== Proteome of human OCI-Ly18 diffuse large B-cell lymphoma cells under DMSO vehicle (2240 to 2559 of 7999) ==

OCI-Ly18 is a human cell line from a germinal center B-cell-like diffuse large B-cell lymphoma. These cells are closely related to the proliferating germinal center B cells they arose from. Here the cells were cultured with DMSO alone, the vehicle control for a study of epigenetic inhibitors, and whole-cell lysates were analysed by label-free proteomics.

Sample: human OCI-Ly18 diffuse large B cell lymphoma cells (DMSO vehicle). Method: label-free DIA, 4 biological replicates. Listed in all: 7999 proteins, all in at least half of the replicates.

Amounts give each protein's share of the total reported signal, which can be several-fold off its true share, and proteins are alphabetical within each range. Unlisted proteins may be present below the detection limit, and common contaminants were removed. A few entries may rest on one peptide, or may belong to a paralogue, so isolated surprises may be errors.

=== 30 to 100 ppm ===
{"Gene": "AACS", "Protein": "Acetoacetyl-CoA synthetase"}
{"Gene": "AAMP", "Protein": "Angio-associated migratory cell protein"}
{"Gene": "ABHD11", "Protein": "sn-1-specific diacylglycerol lipase ABHD11"}
{"Gene": "ACSL4", "Protein": "Long-chain-fatty-acid--CoA ligase 4"}
{"Gene": "ADAM10", "Protein": "Disintegrin and metalloproteinase domain-containing protein 10"}
{"Gene": "AGK", "Protein": "Acylglycerol kinase, mitochondrial"}
{"Gene": "AGO2/AGO1", "Protein": "Protein argonaute-2"}
{"Gene": "AKT2/AKT1", "Protein": "RAC-beta serine/threonine-protein kinase"}
{"Gene": "ALDH6A1", "Protein": "Methylmalonate-semialdehyde/malonate-semialdehyde dehydrogenase [acylating], mitochondrial"}
{"Gene": "ALG1", "Protein": "Chitobiosyldiphosphodolichol beta-mannosyltransferase"}
{"Gene": "ANAPC1", "Protein": "Anaphase-promoting complex subunit 1"}
{"Gene": "APOE", "Protein": "Apolipoprotein E"}
{"Gene": "APP", "Protein": "Amyloid-beta precursor protein"}
{"Gene": "ARF6", "Protein": "ADP-ribosylation factor 6"}
{"Gene": "ARFGAP1", "Protein": "ADP-ribosylation factor GTPase-activating protein 1"}
{"Gene": "ARMC1", "Protein": "Armadillo repeat-containing protein 1"}
{"Gene": "ASCC3", "Protein": "Activating signal cointegrator 1 complex subunit 3"}
{"Gene": "ASH2L", "Protein": "Set1/Ash2 histone methyltransferase complex subunit ASH2"}
{"Gene": "ATP2A1", "Protein": "Sarcoplasmic/endoplasmic reticulum calcium ATPase 1"}
{"Gene": "ATP6AP1", "Protein": "V-type proton ATPase subunit S1"}
{"Gene": "ATP6V1C1", "Protein": "V-type proton ATPase subunit C 1"}
{"Gene": "BACH2", "Protein": "Transcription regulator protein BACH2"}
{"Gene": "BAZ2A", "Protein": "Bromodomain adjacent to zinc finger domain protein 2A"}
{"Gene": "BMS1", "Protein": "Ribosome biogenesis protein BMS1 homolog"}
{"Gene": "BROX", "Protein": "BRO1 domain-containing protein BROX"}
{"Gene": "C17orf75", "Protein": "Protein Njmu-R1"}
{"Gene": "C1D", "Protein": "Nuclear nucleic acid-binding protein C1D"}
{"Gene": "CALCOCO2", "Protein": "Calcium-binding and coiled-coil domain-containing protein 2"}
{"Gene": "CARS2", "Protein": "Probable cysteine--tRNA ligase, mitochondrial"}
{"Gene": "CASP7", "Protein": "Caspase-7"}
{"Gene": "CCDC6", "Protein": "Coiled-coil domain-containing protein 6"}
{"Gene": "CCNB1", "Protein": "G2/mitotic-specific cyclin-B1"}
{"Gene": "CCNB2", "Protein": "G2/mitotic-specific cyclin-B2"}
{"Gene": "CCNT1", "Protein": "Cyclin-T1"}
{"Gene": "CCZ1B/CCZ1", "Protein": "Vacuolar fusion protein CCZ1 homolog B"}
{"Gene": "CDC27", "Protein": "Cell division cycle protein 27 homolog"}
{"Gene": "CDC73", "Protein": "Parafibromin"}
{"Gene": "CDCA7", "Protein": "Cell division cycle-associated protein 7"}
{"Gene": "CGGBP1", "Protein": "CGG triplet repeat-binding protein 1"}
{"Gene": "CHMP2B", "Protein": "Charged multivesicular body protein 2b"}
{"Gene": "CHMP4A", "Protein": "Charged multivesicular body protein 4a"}
{"Gene": "CHMP7", "Protein": "Charged multivesicular body protein 7"}
{"Gene": "CHTF18", "Protein": "Chromosome transmission fidelity protein 18 homolog"}
{"Gene": "CIAO1", "Protein": "Probable cytosolic iron-sulfur protein assembly protein CIAO1"}
{"Gene": "CIP2A", "Protein": "Protein CIP2A"}
{"Gene": "CMSS1", "Protein": "Protein CMSS1"}
{"Gene": "CNOT9", "Protein": "CCR4-NOT transcription complex subunit 9"}
{"Gene": "COA7", "Protein": "Cytochrome c oxidase assembly factor 7"}
{"Gene": "COG4", "Protein": "Conserved oligomeric Golgi complex subunit 4"}
{"Gene": "COLGALT1", "Protein": "Procollagen galactosyltransferase 1"}
{"Gene": "COQ9", "Protein": "Ubiquinone biosynthesis protein COQ9, mitochondrial"}
{"Gene": "CPOX", "Protein": "Oxygen-dependent coproporphyrinogen-III oxidase, mitochondrial"}
{"Gene": "CPT1A", "Protein": "Carnitine O-palmitoyltransferase 1, liver isoform"}
{"Gene": "CRK", "Protein": "Adapter molecule crk"}
{"Gene": "CSTF2T/CSTF2", "Protein": "Cleavage stimulation factor subunit 2 tau variant"}
{"Gene": "CSTF3", "Protein": "Cleavage stimulation factor subunit 3"}
{"Gene": "CTDP1", "Protein": "RNA polymerase II subunit A C-terminal domain phosphatase"}
{"Gene": "CTDSPL2", "Protein": "CTD small phosphatase-like protein 2"}
{"Gene": "CWF19L1", "Protein": "CWF19-like protein 1"}
{"Gene": "CYB5R1", "Protein": "NADH-cytochrome b5 reductase 1"}
{"Gene": "CZIB", "Protein": "CXXC motif containing zinc binding protein"}
{"Gene": "DBT", "Protein": "Lipoamide acyltransferase component of branched-chain alpha-keto acid dehydrogenase complex, mitochondrial"}
{"Gene": "DDX52", "Protein": "Probable ATP-dependent RNA helicase DDX52"}
{"Gene": "DDX54", "Protein": "ATP-dependent RNA helicase DDX54"}
{"Gene": "DGCR8", "Protein": "Microprocessor complex subunit DGCR8"}
{"Gene": "DIS3L", "Protein": "DIS3-like exonuclease 1"}
{"Gene": "DNAJA3", "Protein": "DnaJ homolog subfamily A member 3, mitochondrial"}
{"Gene": "DNTTIP2", "Protein": "Deoxynucleotidyltransferase terminal-interacting protein 2"}
{"Gene": "DPP9", "Protein": "Dipeptidyl peptidase 9"}
{"Gene": "DPYSL5", "Protein": "Dihydropyrimidinase-related protein 5"}
{"Gene": "DSG2", "Protein": "Desmoglein-2"}
{"Gene": "DVL2/DVL3", "Protein": "Segment polarity protein dishevelled homolog DVL-2"}
{"Gene": "EED", "Protein": "Polycomb protein EED"}
{"Gene": "EHMT2", "Protein": "Histone-lysine N-methyltransferase EHMT2"}
{"Gene": "EIF1/EIF1B", "Protein": "Eukaryotic translation initiation factor 1"}
{"Gene": "EIF1AD", "Protein": "Probable RNA-binding protein EIF1AD"}
{"Gene": "EIF2B4", "Protein": "Translation initiation factor eIF2B subunit delta"}
{"Gene": "ELP2", "Protein": "Elongator complex protein 2"}
{"Gene": "ERLIN1", "Protein": "Erlin-1"}
{"Gene": "EXOC2", "Protein": "Exocyst complex component 2"}
{"Gene": "FAM98B", "Protein": "Protein FAM98B"}
{"Gene": "FBXO38", "Protein": "F-box only protein 38"}
{"Gene": "FECH", "Protein": "Ferrochelatase, mitochondrial"}
{"Gene": "FERMT3", "Protein": "Fermitin family homolog 3"}
{"Gene": "FKBP8", "Protein": "Peptidyl-prolyl cis-trans isomerase FKBP8"}
{"Gene": "FLI1", "Protein": "Friend leukemia integration 1 transcription factor"}
{"Gene": "FLOT1", "Protein": "Flotillin-1"}
{"Gene": "FMR1", "Protein": "Fragile X messenger ribonucleoprotein 1"}
{"Gene": "GADD45GIP1", "Protein": "Large ribosomal subunit protein mL64"}
{"Gene": "GAK", "Protein": "Cyclin-G-associated kinase"}
{"Gene": "GBF1", "Protein": "Golgi-specific brefeldin A-resistance guanine nucleotide exchange factor 1"}
{"Gene": "GCA", "Protein": "Grancalcin"}
{"Gene": "GINS3", "Protein": "DNA replication complex GINS protein PSF3"}
{"Gene": "GIT1", "Protein": "ARF GTPase-activating protein GIT1"}
{"Gene": "GMPPB", "Protein": "Mannose-1-phosphate guanylyltransferase catalytic subunit beta"}
{"Gene": "GNL1", "Protein": "Guanine nucleotide-binding protein-like 1"}
{"Gene": "GNL2", "Protein": "Nucleolar GTP-binding protein 2"}
{"Gene": "GNL3L", "Protein": "Guanine nucleotide-binding protein-like 3-like protein"}
{"Gene": "GTF2H2/GTF2H2C", "Protein": "General transcription factor IIH subunit 2"}
{"Gene": "GTF3C1", "Protein": "General transcription factor 3C polypeptide 1"}
{"Gene": "GTF3C4", "Protein": "General transcription factor 3C polypeptide 4"}
{"Gene": "GTPBP3", "Protein": "5-taurinomethyluridine-[tRNA] synthase subunit GTPB3, mitochondrial"}
{"Gene": "H2BC12L/H2BC11", "Protein": "Histone H2B type F-S"}
{"Gene": "HACD2", "Protein": "Very-long-chain (3R)-3-hydroxyacyl-CoA dehydratase 2"}
{"Gene": "HCCS", "Protein": "Holocytochrome c-type synthase"}
{"Gene": "HGS", "Protein": "Hepatocyte growth factor-regulated tyrosine kinase substrate"}
{"Gene": "HINT2", "Protein": "Adenosine 5'-monophosphoramidase HINT2"}
{"Gene": "HIRIP3", "Protein": "HIRA-interacting protein 3"}
{"Gene": "HMBS", "Protein": "Porphobilinogen deaminase"}
{"Gene": "HPS4", "Protein": "BLOC-3 complex member HPS4"}
{"Gene": "HSP90AA4P", "Protein": "Putative heat shock protein HSP 90-alpha A4"}
{"Gene": "HVCN1", "Protein": "Voltage-gated hydrogen channel 1"}
{"Gene": "IARS2", "Protein": "Isoleucine--tRNA ligase, mitochondrial"}
{"Gene": "IGBP1", "Protein": "Immunoglobulin-binding protein 1"}
{"Gene": "IMPA1", "Protein": "Inositol monophosphatase 1"}
{"Gene": "IMPA2", "Protein": "Inositol monophosphatase 2"}
{"Gene": "INPP5D", "Protein": "Phosphatidylinositol 3,4,5-trisphosphate 5-phosphatase 1"}
{"Gene": "INPPL1", "Protein": "Phosphatidylinositol 3,4,5-trisphosphate 5-phosphatase 2"}
{"Gene": "INTS3", "Protein": "Integrator complex subunit 3"}
{"Gene": "INTS6", "Protein": "Integrator complex subunit 6"}
{"Gene": "IPO11", "Protein": "Importin-11"}
{"Gene": "IRAK4", "Protein": "Interleukin-1 receptor-associated kinase 4"}
{"Gene": "IRF2BP2", "Protein": "Interferon regulatory factor 2-binding protein 2"}
{"Gene": "ISY1", "Protein": "Pre-mRNA-splicing factor ISY1 homolog"}
{"Gene": "ITGA4", "Protein": "Integrin alpha-4"}
{"Gene": "ITM2B", "Protein": "Integral membrane protein 2B"}
{"Gene": "ITPR2", "Protein": "Inositol 1,4,5-trisphosphate-gated calcium channel ITPR2"}
{"Gene": "IWS1", "Protein": "Protein IWS1 homolog"}
{"Gene": "KDM1A", "Protein": "Lysine-specific histone demethylase 1A"}
{"Gene": "KGD4", "Protein": "Alpha-ketoglutarate dehydrogenase component 4"}
{"Gene": "KHDRBS3", "Protein": "KH domain-containing, RNA-binding, signal transduction-associated protein 3"}
{"Gene": "KPNA1", "Protein": "Importin subunit alpha-5"}
{"Gene": "KPNA3", "Protein": "Importin subunit alpha-4"}
{"Gene": "KPNA4/KPNA3", "Protein": "Importin subunit alpha-3"}
{"Gene": "LACTB2", "Protein": "Endoribonuclease LACTB2"}
{"Gene": "LANCL1", "Protein": "Glutathione S-transferase LANCL1"}
{"Gene": "LARP4", "Protein": "La-related protein 4"}
{"Gene": "LITAF", "Protein": "Lipopolysaccharide-induced tumor necrosis factor-alpha factor"}
{"Gene": "LRRC8C", "Protein": "Volume-regulated anion channel subunit LRRC8C"}
{"Gene": "LSM12", "Protein": "Protein LSM12"}
{"Gene": "MAP2K4", "Protein": "Dual specificity mitogen-activated protein kinase kinase 4"}
{"Gene": "MAU2", "Protein": "MAU2 chromatid cohesion factor homolog"}
{"Gene": "MED18", "Protein": "Mediator of RNA polymerase II transcription subunit 18"}
{"Gene": "MED20", "Protein": "Mediator of RNA polymerase II transcription subunit 20"}
{"Gene": "MEMO1", "Protein": "Protein MEMO1"}
{"Gene": "METTL13", "Protein": "eEF1A lysine and N-terminal methyltransferase"}
{"Gene": "MMAB", "Protein": "Corrinoid adenosyltransferase MMAB"}
{"Gene": "MOB2", "Protein": "MOB kinase activator 2"}
{"Gene": "MON2", "Protein": "Protein MON2 homolog"}
{"Gene": "MRPL16", "Protein": "Large ribosomal subunit protein uL16m"}
{"Gene": "MRPL18", "Protein": "Large ribosomal subunit protein uL18m"}
{"Gene": "MRPL19", "Protein": "Large ribosomal subunit protein bL19m"}
{"Gene": "MRPL45", "Protein": "Large ribosomal subunit protein mL45"}
{"Gene": "MRPL48", "Protein": "Large ribosomal subunit protein mL48"}
{"Gene": "MRPL58", "Protein": "Large ribosomal subunit protein mL62"}
{"Gene": "MRPS12", "Protein": "Small ribosomal subunit protein uS12m"}
{"Gene": "MRPS7", "Protein": "Small ribosomal subunit protein uS7m"}
{"Gene": "MRRF", "Protein": "Ribosome-recycling factor, mitochondrial"}
{"Gene": "MT-ND4", "Protein": "NADH-ubiquinone oxidoreductase chain 4"}
{"Gene": "MTCH1", "Protein": "Mitochondrial carrier homolog 1"}
{"Gene": "MTX1", "Protein": "Metaxin-1"}
{"Gene": "MTX2", "Protein": "Metaxin-2"}
{"Gene": "NAA25", "Protein": "N-alpha-acetyltransferase 25, NatB auxiliary subunit"}
{"Gene": "NAPG", "Protein": "Gamma-soluble NSF attachment protein"}
{"Gene": "NAXE", "Protein": "NAD(P)H-hydrate epimerase"}
{"Gene": "NCF4", "Protein": "Neutrophil cytosol factor 4"}
{"Gene": "NDC80", "Protein": "Kinetochore protein NDC80 homolog"}
{"Gene": "NDRG3", "Protein": "Protein NDRG3"}
{"Gene": "NDUFA7", "Protein": "NADH dehydrogenase [ubiquinone] 1 alpha subcomplex subunit 7"}
{"Gene": "NEDD1", "Protein": "Protein NEDD1"}
{"Gene": "NFYB", "Protein": "Nuclear transcription factor Y subunit beta"}
{"Gene": "NGDN", "Protein": "Neuroguidin"}
{"Gene": "NIBAN3", "Protein": "Protein Niban 3"}
{"Gene": "NLE1", "Protein": "Notchless protein homolog 1"}
{"Gene": "NOL10", "Protein": "Nucleolar protein 10"}
{"Gene": "NOM1", "Protein": "Nucleolar MIF4G domain-containing protein 1"}
{"Gene": "NOP16", "Protein": "Nucleolar protein 16"}
{"Gene": "NRDC", "Protein": "Nardilysin"}
{"Gene": "NTMT1", "Protein": "N-terminal Xaa-Pro-Lys N-methyltransferase 1"}
{"Gene": "NUCB2", "Protein": "Nucleobindin-2"}
{"Gene": "NUP35", "Protein": "Nucleoporin NUP35"}
{"Gene": "NUP37", "Protein": "Nucleoporin Nup37"}
{"Gene": "NUP43", "Protein": "Nucleoporin Nup43"}
{"Gene": "OAS2", "Protein": "2'-5'-oligoadenylate synthase 2"}
{"Gene": "OCIAD2", "Protein": "OCIA domain-containing protein 2"}
{"Gene": "ORC3", "Protein": "Origin recognition complex subunit 3"}
{"Gene": "OSBP", "Protein": "Oxysterol-binding protein 1"}
{"Gene": "OTULIN", "Protein": "Ubiquitin thioesterase otulin"}
{"Gene": "OXA1L", "Protein": "Mitochondrial inner membrane protein OXA1L"}
{"Gene": "PAM16", "Protein": "Mitochondrial import inner membrane translocase subunit TIM16"}
{"Gene": "PAN2", "Protein": "PAN2-PAN3 deadenylation complex catalytic subunit PAN2"}
{"Gene": "PCDH9", "Protein": "Protocadherin-9"}
{"Gene": "PCK2", "Protein": "Phosphoenolpyruvate carboxykinase [GTP], mitochondrial"}
{"Gene": "PCLAF", "Protein": "PCNA-associated factor"}
{"Gene": "PDE12", "Protein": "2',5'-phosphodiesterase 12"}
{"Gene": "PEF1", "Protein": "Peflin"}
{"Gene": "PFN3", "Protein": "Profilin-3"}
{"Gene": "PGM3", "Protein": "Phosphoacetylglucosamine mutase"}
{"Gene": "PHF8", "Protein": "Histone lysine demethylase PHF8"}
{"Gene": "PICALM", "Protein": "Phosphatidylinositol-binding clathrin assembly protein"}
{"Gene": "PIK3CD", "Protein": "Phosphatidylinositol 4,5-bisphosphate 3-kinase catalytic subunit delta isoform"}
{"Gene": "PINX1", "Protein": "PIN2/TERF1-interacting telomerase inhibitor 1"}
{"Gene": "PLEKHG1", "Protein": "Pleckstrin homology domain-containing family G member 1"}
{"Gene": "PLK1", "Protein": "Serine/threonine-protein kinase PLK1"}
{"Gene": "PMVK", "Protein": "Phosphomevalonate kinase"}
{"Gene": "POLA1", "Protein": "DNA polymerase alpha catalytic subunit"}
{"Gene": "POLD2", "Protein": "DNA polymerase delta subunit 2"}
{"Gene": "POLE", "Protein": "DNA polymerase epsilon catalytic subunit A"}
{"Gene": "POLR1F", "Protein": "DNA-directed RNA polymerase I subunit RPA43"}
{"Gene": "POLR2K", "Protein": "DNA-directed RNA polymerases I, II, and III subunit RPABC4"}
{"Gene": "POLR2L", "Protein": "DNA-directed RNA polymerases I, II, and III subunit RPABC5"}
{"Gene": "POLR3B", "Protein": "DNA-directed RNA polymerase III subunit RPC2"}
{"Gene": "POP1", "Protein": "Ribonucleases P/MRP protein subunit POP1"}
{"Gene": "PPME1", "Protein": "Protein phosphatase methylesterase 1"}
{"Gene": "PPP1R18", "Protein": "Phostensin"}
{"Gene": "PPP1R7", "Protein": "Protein phosphatase 1 regulatory subunit 7"}
{"Gene": "PPP1R8", "Protein": "Nuclear inhibitor of protein phosphatase 1"}
{"Gene": "PPP2CB", "Protein": "Serine/threonine-protein phosphatase 2A catalytic subunit beta isoform"}
{"Gene": "PPP2R1B", "Protein": "Serine/threonine-protein phosphatase 2A 65 kDa regulatory subunit A beta isoform"}
{"Gene": "PPP2R5C", "Protein": "Serine/threonine-protein phosphatase 2A 56 kDa regulatory subunit gamma isoform"}
{"Gene": "PPP4R1", "Protein": "Serine/threonine-protein phosphatase 4 regulatory subunit 1"}
{"Gene": "PRKRA", "Protein": "Interferon-inducible double-stranded RNA-dependent protein kinase activator A"}
{"Gene": "PRPF38A", "Protein": "Pre-mRNA-splicing factor 38A"}
{"Gene": "PSD4", "Protein": "PH and SEC7 domain-containing protein 4"}
{"Gene": "PSME3IP1", "Protein": "PSME3-interacting protein"}
{"Gene": "PSMF1", "Protein": "Proteasome inhibitor PI31 subunit"}
{"Gene": "PTPN1", "Protein": "Tyrosine-protein phosphatase non-receptor type 1"}
{"Gene": "PWP2", "Protein": "Periodic tryptophan protein 2 homolog"}
{"Gene": "RAB39A", "Protein": "Ras-related protein Rab-39A"}
{"Gene": "RAB5B", "Protein": "Ras-related protein Rab-5B"}
{"Gene": "RALB", "Protein": "Ras-related protein Ral-B"}
{"Gene": "RAMAC/RAMACL", "Protein": "RNA guanine-N7 methyltransferase activating subunit"}
{"Gene": "RBBP6", "Protein": "E3 ubiquitin-protein ligase RBBP6"}
{"Gene": "RBM15", "Protein": "RNA-binding protein 15"}
{"Gene": "REEP5", "Protein": "Receptor expression-enhancing protein 5"}
{"Gene": "REPIN1", "Protein": "DNA-binding protein REPIN1"}
{"Gene": "RHOT2", "Protein": "Mitochondrial Rho GTPase 2"}
{"Gene": "RNF2", "Protein": "E3 ubiquitin-protein ligase RING2"}
{"Gene": "RNPEP", "Protein": "Aminopeptidase B"}
{"Gene": "ROCK2", "Protein": "Rho-associated protein kinase 2"}
{"Gene": "RPRD2", "Protein": "Regulation of nuclear pre-mRNA domain-containing protein 2"}
{"Gene": "RRP8", "Protein": "Ribosomal RNA-processing protein 8"}
{"Gene": "RSBN1", "Protein": "Lysine-specific demethylase 9"}
{"Gene": "RTN4", "Protein": "Reticulon-4"}
{"Gene": "RUNX1", "Protein": "Runt-related transcription factor 1"}
{"Gene": "SAP30BP", "Protein": "SAP30-binding protein"}
{"Gene": "SCFD1", "Protein": "Sec1 family domain-containing protein 1"}
{"Gene": "SCP2", "Protein": "Sterol carrier protein 2"}
{"Gene": "SCPEP1", "Protein": "Retinoid-inducible serine carboxypeptidase"}
{"Gene": "SDF2", "Protein": "Stromal cell-derived factor 2"}
{"Gene": "SEC63", "Protein": "Translocation protein SEC63 homolog"}
{"Gene": "SEL1L", "Protein": "Protein sel-1 homolog 1"}
{"Gene": "SEPTIN1", "Protein": "Septin-1"}
{"Gene": "SERINC1", "Protein": "Serine incorporator 1"}
{"Gene": "SH3GL1", "Protein": "Endophilin-A2"}
{"Gene": "SHMT1", "Protein": "Serine hydroxymethyltransferase, cytosolic"}
{"Gene": "SLC25A12/SLC25A13", "Protein": "Electrogenic aspartate/glutamate antiporter SLC25A12, mitochondrial"}
{"Gene": "SLC2A1", "Protein": "Solute carrier family 2, facilitated glucose transporter member 1"}
{"Gene": "SLC4A7", "Protein": "Sodium bicarbonate cotransporter 3"}
{"Gene": "SMAP1", "Protein": "Stromal membrane-associated protein 1"}
{"Gene": "SMARCC1", "Protein": "SWI/SNF complex subunit SMARCC1"}
{"Gene": "SNF8", "Protein": "Vacuolar-sorting protein SNF8"}
{"Gene": "SP140", "Protein": "Nuclear body protein SP140"}
{"Gene": "SPAG5", "Protein": "Sperm-associated antigen 5"}
{"Gene": "SPC24", "Protein": "Kinetochore protein Spc24"}
{"Gene": "SPOUT1", "Protein": "28S rRNA (uridine-N(3))-methyltransferase"}
{"Gene": "STAG2", "Protein": "Cohesin subunit SA-2"}
{"Gene": "STK26", "Protein": "Serine/threonine-protein kinase 26"}
{"Gene": "STXBP2", "Protein": "Syntaxin-binding protein 2"}
{"Gene": "SUZ12", "Protein": "Polycomb protein SUZ12"}
{"Gene": "SYVN1", "Protein": "E3 ubiquitin-protein ligase synoviolin"}
{"Gene": "TAP2", "Protein": "Antigen peptide transporter 2"}
{"Gene": "TARS2", "Protein": "Threonine--tRNA ligase, mitochondrial"}
{"Gene": "TBCD", "Protein": "Tubulin-specific chaperone D"}
{"Gene": "TBCE", "Protein": "Tubulin-specific chaperone E"}
{"Gene": "TCL1B", "Protein": "T-cell leukemia/lymphoma protein 1B"}
{"Gene": "TDP2", "Protein": "Tyrosyl-DNA phosphodiesterase 2"}
{"Gene": "TELO2", "Protein": "Telomere length regulation protein TEL2 homolog"}
{"Gene": "TES", "Protein": "Testin"}
{"Gene": "THOC6", "Protein": "THO complex subunit 6"}
{"Gene": "TIFA", "Protein": "TRAF-interacting protein with FHA domain-containing protein A"}
{"Gene": "TIMM10", "Protein": "Mitochondrial import inner membrane translocase subunit Tim10"}
{"Gene": "TIMM50", "Protein": "Mitochondrial import inner membrane translocase subunit TIM50"}
{"Gene": "TIPIN", "Protein": "TIMELESS-interacting protein"}
{"Gene": "TM9SF2", "Protein": "Transmembrane 9 superfamily member 2"}
{"Gene": "TM9SF4", "Protein": "Transmembrane 9 superfamily member 4"}
{"Gene": "TMCO1", "Protein": "Calcium load-activated calcium channel"}
{"Gene": "TMEM11", "Protein": "Transmembrane protein 11, mitochondrial"}
{"Gene": "TMEM165", "Protein": "Putative divalent cation/proton antiporter TMEM165"}
{"Gene": "TMT1A", "Protein": "Thiol S-methyltransferase TMT1A"}
{"Gene": "TNKS1BP1", "Protein": "182 kDa tankyrase-1-binding protein"}
{"Gene": "TNPO2", "Protein": "Transportin-2"}
{"Gene": "TNPO3", "Protein": "Transportin-3"}
{"Gene": "TOMM20", "Protein": "Mitochondrial import receptor subunit TOM20 homolog"}
{"Gene": "TRAM1", "Protein": "Translocating chain-associated membrane protein 1"}
{"Gene": "TRMT1", "Protein": "tRNA (guanine(26)-N(2))-dimethyltransferase"}
{"Gene": "TRMT1L", "Protein": "tRNA (guanine(27)-N(2))-dimethyltransferase"}
{"Gene": "TTC4", "Protein": "Tetratricopeptide repeat protein 4"}
{"Gene": "TTF2", "Protein": "Transcription termination factor 2"}
{"Gene": "TUBGCP2", "Protein": "Gamma-tubulin complex component 2"}
{"Gene": "TXLNG", "Protein": "Gamma-taxilin"}
{"Gene": "UBA3", "Protein": "NEDD8-activating enzyme E1 catalytic subunit"}
{"Gene": "UBE2J1", "Protein": "Ubiquitin-conjugating enzyme E2 J1"}
{"Gene": "UBE2T", "Protein": "Ubiquitin-conjugating enzyme E2 T"}
{"Gene": "UGDH", "Protein": "UDP-glucose 6-dehydrogenase"}
{"Gene": "UHRF2", "Protein": "E3 ubiquitin-protein ligase UHRF2"}
{"Gene": "UTP4", "Protein": "U3 small nucleolar RNA-associated protein 4 homolog"}
{"Gene": "VCL", "Protein": "Vinculin"}
{"Gene": "VPS36", "Protein": "Vacuolar protein-sorting-associated protein 36"}
{"Gene": "WAS", "Protein": "Actin nucleation-promoting factor WAS"}
{"Gene": "WDR3", "Protein": "WD repeat-containing protein 3"}
{"Gene": "WIPF1", "Protein": "WAS/WASL-interacting protein family member 1"}
{"Gene": "WTAP", "Protein": "Pre-mRNA-splicing regulator WTAP"}
{"Gene": "XPO7", "Protein": "Exportin-7"}
{"Gene": "ZC3H4", "Protein": "Zinc finger CCCH domain-containing protein 4"}
{"Gene": "ZC3HAV1L", "Protein": "Zinc finger CCCH-type antiviral protein 1-like"}
{"Gene": "ZHX2", "Protein": "Zinc fingers and homeoboxes protein 2"}
{"Gene": "ZMPSTE24", "Protein": "CAAX prenyl protease 1 homolog"}
{"Gene": "ZNF787", "Protein": "Zinc finger protein 787"}
{"Gene": "ZPR1", "Protein": "Zinc finger protein ZPR1"}